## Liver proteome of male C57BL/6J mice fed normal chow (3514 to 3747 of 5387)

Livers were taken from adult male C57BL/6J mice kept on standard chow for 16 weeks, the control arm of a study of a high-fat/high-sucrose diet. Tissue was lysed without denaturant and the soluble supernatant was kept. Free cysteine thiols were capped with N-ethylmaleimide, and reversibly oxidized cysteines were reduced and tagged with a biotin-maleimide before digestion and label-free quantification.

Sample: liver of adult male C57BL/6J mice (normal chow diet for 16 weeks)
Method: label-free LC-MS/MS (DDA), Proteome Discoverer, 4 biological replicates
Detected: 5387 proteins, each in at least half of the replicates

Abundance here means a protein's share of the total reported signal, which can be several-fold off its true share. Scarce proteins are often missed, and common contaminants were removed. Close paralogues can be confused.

Sphingomyelin phosphodiesterase 2 (Smpd2): 4.6 ppm; Nicotinamide-nucleotide adenylyltransferase (Q3V455): 4.6 ppm; Large ribosomal subunit protein uL14m (Mrpl14): 4.6 ppm; CMP-N-acetylneuraminate-beta-galactosamide-alpha-2,3-sialyltransferase 1 (St3gal1): 4.6 ppm; Protein Dr1 (Dr1): 4.6 ppm; Protein Njmu-R1 (5730455P16Rik): 4.6 ppm; Phosphorylase b kinase regulatory subunit alpha, liver isoform (Phka2): 4.6 ppm; CTP synthase 2 (Ctps2): 4.6 ppm; Predicted gene, 56451 (Gm56451): 4.6 ppm; Heparan-alpha-glucosaminide N-acetyltransferase (Hgsnat): 4.6 ppm; Amyloid beta (A4) protein-binding, family B, member 1 interacting protein (Apbb1ip): 4.6 ppm; Neuferricin (Cyb5d2): 4.6 ppm; Sodium/hydrogen exchanger 6 (Slc9a6): 4.6 ppm; N-acylneuraminate-9-phosphatase (Nanp): 4.6 ppm; Leucine rich repeat (in FLII) interacting protein 2 (Lrrfip2): 4.6 ppm; Torsin-1B (Tor1b): 4.6 ppm; Zinc finger protein 638 (Zfp638): 4.6 ppm; Rab GTPase-binding effector protein 1 (Rabep1): 4.6 ppm; Large ribosomal subunit protein bL28m (Mrpl28): 4.5 ppm; tRNA N6-adenosine threonylcarbamoyltransferase (Osgep): 4.5 ppm; Macro domain-containing protein (Oard1): 4.5 ppm; NADH dehydrogenase (ubiquinone) complex I, assembly factor 6 (Ndufaf6): 4.5 ppm; Coagulation factor XII (F12): 4.5 ppm; Protein mono-ADP-ribosyltransferase PARP4 (Parp4): 4.5 ppm; Nucleolar transcription factor 1 (Ubtf): 4.5 ppm; ArfGAP with FG repeats 1 (Agfg1): 4.5 ppm; Alpha-synuclein (Snca): 4.5 ppm; cDNA sequence AK157302 (AK157302): 4.5 ppm; Mitochondrial tRNA-specific 2-thiouridylase 1 (Trmu): 4.5 ppm; SAM and SH3 domain containing 1 (Sash1): 4.5 ppm.
Cytochrome c oxidase subunit 6B1 (Cox6b1): 4.5 ppm; Eukaryotic translation initiation factor 2 subunit 3, Y-linked (Eif2s3y): 4.5 ppm; Nuclear cap-binding protein subunit 2 (Ncbp2): 4.5 ppm; Threonine--tRNA ligase 2, cytoplasmic (Tars3): 4.5 ppm; RAB3 GTPase activating protein subunit 2 (Rab3gap2): 4.4 ppm; Receptor expression-enhancing protein (Reep3): 4.4 ppm; Zinc finger CCCH domain-containing protein 14 (Zc3h14): 4.4 ppm; Ras-related protein Rab-3 (Rab3d): 4.4 ppm; Aftiphilin (Aftph): 4.4 ppm; N-terminal kinase-like protein (Scyl1): 4.4 ppm; SRGAP2 (SRGAP2): 4.4 ppm; Protein YIPF3 (Yipf3): 4.4 ppm; Conserved oligomeric Golgi complex subunit 1 (Cog1): 4.4 ppm; Tetranectin (Clec3b): 4.4 ppm; Conserved oligomeric Golgi complex subunit 6 (Cog6): 4.4 ppm; Proline-, glutamic acid- and leucine-rich protein 1 (Pelp1): 4.4 ppm; Cell growth-regulating nucleolar protein (Lyar): 4.4 ppm; DNA mismatch repair protein Msh6 (Msh6): 4.4 ppm; Protein IMPACT (Impact): 4.4 ppm; Mothers against decapentaplegic homolog 2 (Smad2): 4.4 ppm; Pyroglutamyl-peptidase 1 (Pgpep1): 4.4 ppm; ADP-ribosylation factor-like protein 6-interacting protein 4 (Arl6ip4): 4.4 ppm; Electron transfer flavoprotein regulatory factor 1 (Etfrf1): 4.4 ppm; Replication protein A subunit (Rpa1): 4.4 ppm; Protein Red (Ik): 4.4 ppm; exo-alpha-sialidase (Neu1): 4.4 ppm; Collagen, type VI, alpha 3 (Col6a3): 4.4 ppm; General transcription factor IIE subunit 1 (Gtf2e1): 4.3 ppm; PUM-HD domain-containing protein (Pum1): 4.3 ppm; Syntaxin-binding protein 1 (Stxbp1): 4.3 ppm.
protein-tyrosine-phosphatase (Ptprk): 4.3 ppm; Ubiquitin-conjugating enzyme E2 R2 (Ube2r2): 4.3 ppm; BET1-like protein (Bet1l): 4.3 ppm; Voltage-gated monoatomic cation channel TMEM109 (Tmem109): 4.3 ppm, found in 3 of 4; RAN binding protein 9 (Ranbp9): 4.3 ppm; Phospholipid scramblase 1 (Plscr1): 4.3 ppm; Elongator complex protein 2 (Elp2): 4.3 ppm; Cyclin-Y (Ccny): 4.3 ppm; Molybdopterin synthase sulfur carrier subunit (Mocs2): 4.3 ppm; Ubiquinol-cytochrome c reductase complex assembly factor 2 (Uqcc2): 4.3 ppm; Pleiotropic regulator 1 (Plrg1): 4.3 ppm; Gene model 561, (NCBI) (Smim26): 4.3 ppm; CB1 cannabinoid receptor-interacting protein 1 (Cnrip1): 4.3 ppm, found in 3 of 4; Heme oxygenase (Hmox1): 4.3 ppm; Coatomer subunit zeta-2 (Copz2): 4.3 ppm; Uncharacterized protein C11orf98 homolog (Q9D937): 4.3 ppm; Small nuclear ribonucleoprotein G (Snrpg): 4.3 ppm; Pre-mRNA-splicing factor SYF1 (Xab2): 4.2 ppm; Autophagy protein 5 (Atg5): 4.2 ppm; NHS-like protein 3 (Nhsl3): 4.2 ppm; HECT-type E3 ubiquitin transferase (Itch): 4.2 ppm; B-block binding subunit of TFIIIC domain-containing protein (Gtf3c1): 4.2 ppm; Nuclear receptor coactivator 2 (Ncoa2): 4.2 ppm; Phosphatidylinositol 3-kinase catalytic subunit type 3 (Pik3c3): 4.2 ppm; MICOS complex subunit Mic25 (Chchd6): 4.2 ppm; F-box only protein 4 (Fbxo4): 4.2 ppm; Protein phosphatase methylesterase 1 (Ppme1): 4.2 ppm; Valine--tRNA ligase, mitochondrial (Vars2): 4.2 ppm; RCC1-like G exchanging factor-like protein (Rcc1l): 4.2 ppm; Phosphatidylinositol 4,5-bisphosphate 3-kinase catalytic subunit beta isoform (Pik3cb): 4.2 ppm.
Sperm-associated antigen 7 (Spag7): 4.2 ppm; Ras-related protein Rap-2a (Rap2a): 4.2 ppm; Cyclic AMP-responsive element-binding protein 3-like protein 3 (Creb3l3): 4.2 ppm; Galectin-3 (Lgals3): 4.2 ppm; Tubulin gamma-1 chain (Tubg1): 4.2 ppm; Napsin-A (Napsa): 4.2 ppm, found in 3 of 4; UBX domain protein 8 (Ubxn8): 4.2 ppm; Diablo IAP-binding mitochondrial protein (Diablo): 4.2 ppm; Homer protein homolog 1 (Homer1): 4.2 ppm; ATP-binding cassette sub-family G member 8 (Abcg8): 4.2 ppm; Ras-related protein Rab-8B (Rab8b): 4.1 ppm; HEAT repeat-containing protein 5B (Heatr5b): 4.1 ppm; Nectin-3 (Nectin3): 4.1 ppm; Vinexin (Sorbs3): 4.1 ppm; Cell surface glycoprotein MUC18 (Mcam): 4.1 ppm; Retinoic acid receptor RXR (Rxra): 4.1 ppm; Actin-related protein 10 (Actr10): 4.1 ppm; Transglutaminase-like domain-containing protein (F13a1): 4.1 ppm; Shiftless antiviral inhibitor of ribosomal frameshifting protein homolog (Shfl): 4.1 ppm; Tubulin polymerization-promoting protein (Tppp): 4.1 ppm; Immunoglobulin heavy variable 14-2 (Ighv14-2): 4.1 ppm; Guanine nucleotide exchange factor MSS4 (Rabif): 4.1 ppm; Supervillin (Svil): 4.1 ppm; NADH-ubiquinone oxidoreductase chain 2 (ND2): 4.1 ppm; Core-binding factor subunit beta (Cbfb): 4.1 ppm; CLIP associating protein 1 (Clasp1): 4.1 ppm; Cytokine receptor-like factor 3 (Crlf3): 4.1 ppm; COMM domain-containing protein 1 (Commd1): 4.1 ppm; G-protein coupled receptor-associated protein LMBRD2 (Lmbrd2): 4.1 ppm; DNA repair protein RAD50 (Rad50): 4 ppm.
Integrin beta (Itgb5): 4 ppm; Biogenesis of lysosome-related organelles complex 1 subunit 2 (Bloc1s2): 4 ppm; Immmunoglobulin heavy chain variable region (U5JE79): 4 ppm, found in 3 of 4; Exocyst complex component 7 (Exoc7): 4 ppm; Small ribosomal subunit protein uS3m (Mrps24): 4 ppm; High affinity immunoglobulin epsilon receptor subunit gamma (Fcer1g): 4 ppm; Heterogeneous nuclear ribonucleoprotein U-like protein 1 (Hnrnpul1): 4 ppm; 60S ribosomal export protein NMD3 (Nmd3): 4 ppm; Serpin H1 (Serpinh1): 4 ppm; Aspartoacylase (Aspa): 4 ppm; non-specific serine/threonine protein kinase (Rps6ka1): 4 ppm; Tetraspanin 4 (Tspan4): 4 ppm; Ubiquinone biosynthesis protein COQ4 homolog, mitochondrial (Coq4): 4 ppm; Phospholipid transfer protein (Pltp): 4 ppm; Small ribosomal subunit protein uS17m (Mrps17): 4 ppm; Ubiquitin carboxyl-terminal hydrolase 16 (Usp16): 4 ppm; Nuclear pore complex protein Nup214 (Nup214): 4 ppm; COMM domain-containing protein 9 (Commd9): 4 ppm; RNA polymerase II-associated factor 1 homolog (Paf1): 4 ppm; Phosphatidate cytidylyltransferase, mitochondrial (Tamm41): 4 ppm; Pre-mRNA-processing factor 6 (Prpf6): 4 ppm; Cleavage stimulation factor subunit 1 (Cstf1): 4 ppm; Glutathione S-transferase (Gstp3): 4 ppm; Immediate early response 3-interacting protein 1 (Gm50364): 3.9 ppm; alpha-1,2-Mannosidase (Edem3): 3.9 ppm; Heterogeneous nuclear ribonucleoprotein D-like (Hnrnpdl): 3.9 ppm; Retinoic acid receptor responder protein 2 (Rarres2): 3.9 ppm; Exosome complex component RRP41 (Exosc4): 3.9 ppm; Septin 4 (Septin4): 3.9 ppm; Protein BRICK1 (Brk1): 3.9 ppm.
Ergosterol biosynthetic protein 28 homolog (Erg28): 3.9 ppm; RNA-binding protein Raly (Raly): 3.9 ppm; Double PHD fingers 2 (Dpf2): 3.9 ppm; Mitochondrial nicotinamide adenine dinucleotide transporter SLC25A51 (Slc25a51): 3.9 ppm; Interferon-induced, double-stranded RNA-activated protein kinase (Eif2ak2): 3.9 ppm; DENN domain-containing protein 5B (Dennd5b): 3.9 ppm; Palmitoyltransferase ZDHHC5 (Zdhhc5): 3.9 ppm; Diphthine methyl ester synthase (Dph5): 3.9 ppm; NAD kinase (Nadk): 3.9 ppm; Retinol dehydrogenase 10 (Rdh10): 3.9 ppm; MKIAA3013 protein (Scaf11): 3.9 ppm; Beclin-1 (Becn1): 3.9 ppm; Serine palmitoyltransferase 2 (Sptlc2): 3.9 ppm; Neuroplastin (Nptn): 3.9 ppm; Pantetheinase (Vnn1): 3.9 ppm; ATP-dependent DNA/RNA helicase DHX36 (Dhx36): 3.8 ppm; Zinc finger, FYVE domain containing 21 (Zfyve21): 3.8 ppm; Carnosine N-methyltransferase (Carnmt1): 3.8 ppm; Stabilin-1 (Stab1): 3.8 ppm; 24-hydroxycholesterol 7-alpha-hydroxylase (Cyp39a1): 3.8 ppm; Complement C1r subcomponent-like protein (C1rl): 3.8 ppm, found in 3 of 4; Eukaryotic translation initiation factor 4E member 2 (Eif4e2): 3.8 ppm; Uncharacterized protein (3110040N11Rik): 3.8 ppm; WD repeat domain 13 (Wdr13): 3.8 ppm; UBC core domain-containing protein (Ube2d1): 3.8 ppm; 1-phosphatidylinositol 4,5-bisphosphate phosphodiesterase beta-1 (Plcb1): 3.8 ppm; Methyltransferase domain-containing protein (Mettl27): 3.8 ppm; Protein farnesyltransferase/geranylgeranyltransferase type-1 subunit alpha (Fnta): 3.8 ppm; Adipogenesis associated Mth938 domain containing (Aamdc): 3.8 ppm; Transcription elongation factor SPT6 (Supt6h): 3.8 ppm.
Microtubule-associated protein RP/EB family member 2 (Mapre2): 3.8 ppm; PDZ domain-containing protein GIPC1 (Gipc1): 3.8 ppm; Protein mono-ADP-ribosyltransferase PARP10 (Parp10): 3.8 ppm; Calcium-transporting ATPase (Atp2b4): 3.8 ppm; Cytochrome P450 2J6 (Cyp2j6): 3.8 ppm; Decorin (Dcn): 3.8 ppm; DnaJ homolog subfamily C member 21 (Dnajc21): 3.8 ppm; Serine/threonine-protein kinase RIO3 (Riok3): 3.8 ppm; Na(+)/H(+) exchange regulatory cofactor NHE-RF (Nherf2): 3.8 ppm; SWI/SNF-related matrix-associated actin-dependent regulator of chromatin subfamily D member 2 (Smarcd2): 3.8 ppm; DCC-interacting protein 13-alpha (Appl1): 3.8 ppm; Bcam protein (Bcam): 3.8 ppm; UPF0696 protein C11orf68 homolog (Bles03): 3.8 ppm; MARVEL domain-containing protein (Sypl1): 3.7 ppm; Alpha-1-acid glycoprotein 1 (Orm1): 3.7 ppm; Tyrosine-protein phosphatase non-receptor type 12 (Ptpn12): 3.7 ppm; Megakaryoblastic leukemia 2 isoform named SOLOIST (Mrtfb): 3.7 ppm; Glucosidase, alpha (Ganc): 3.7 ppm; Pyridine nucleotide-disulphide oxidoreductase domain 2 (Pyroxd2): 3.7 ppm; Ras-related protein Rab-4 (Rab4b): 3.7 ppm; Mitotic spindle assembly checkpoint protein MAD1 (Mad1l1): 3.7 ppm; 5-phosphohydroxy-L-lysine phospho-lyase (Phykpl): 3.7 ppm; PATJ, crumbs cell polarity complex component (Patj): 3.7 ppm; Iron-sulfur protein NUBPL (Nubpl): 3.7 ppm; Alpha-ketoglutarate-dependent dioxygenase FTO (Fto): 3.7 ppm; cAMP-dependent protein kinase catalytic subunit beta (Prkacb): 3.7 ppm; Transmembrane protein 115 (Tmem115): 3.7 ppm; Histone H2A.Z (H2az1): 3.7 ppm; 40S ribosomal protein S4 (Rps4l): 3.7 ppm; BRISC and BRCA1-A complex member 1 (Babam1): 3.7 ppm.
Cytochrome P450, family 2, subfamily c, polypeptide 69 (Cyp2c69): 3.7 ppm; Ral GTPase activating protein, alpha subunit 2 (catalytic) (Ralgapa2): 3.6 ppm; Cyclin-dependent kinase 11B (Cdk11b): 3.6 ppm; Peptidyl-prolyl cis-trans isomerase FKBP9 (Fkbp9): 3.6 ppm; Stathmin (Stmn1): 3.6 ppm; WD repeat domain phosphoinositide-interacting protein 2 (Wipi2): 3.6 ppm; Tyrosine-protein kinase BAZ1B (Baz1b): 3.6 ppm; GDP-mannose 4,6 dehydratase (Gmds): 3.6 ppm; G protein-coupled receptor 182 (Gpr182): 3.6 ppm; Syntaxin 2 (Stx2): 3.6 ppm; Protein FAM107B (Fam107b): 3.6 ppm; Protein RCC2 (Rcc2): 3.6 ppm; Deoxyhypusine hydroxylase (Dohh): 3.6 ppm; Zinc finger RNA-binding protein (Zfr): 3.6 ppm; Nuclear receptor co-repressor 1 (Ncor1): 3.6 ppm; Di-N-acetylchitobiase (Ctbs): 3.6 ppm; Peptidyl-prolyl cis-trans isomerase H (Ppih): 3.6 ppm; E3 ubiquitin-protein ligase ZNRF2 (Znrf2): 3.6 ppm; non-specific serine/threonine protein kinase (Rps6ka3): 3.6 ppm; t-SNARE coiled-coil homology domain-containing protein (Stx6): 3.6 ppm; Myotubularin-related protein 5 (Sbf1): 3.6 ppm; Tetraspanin 9 (Tspan9): 3.6 ppm; ATP synthase subunit s, mitochondrial (Dmac2l): 3.6 ppm; Polymerase delta-interacting protein 3 (Poldip3): 3.6 ppm.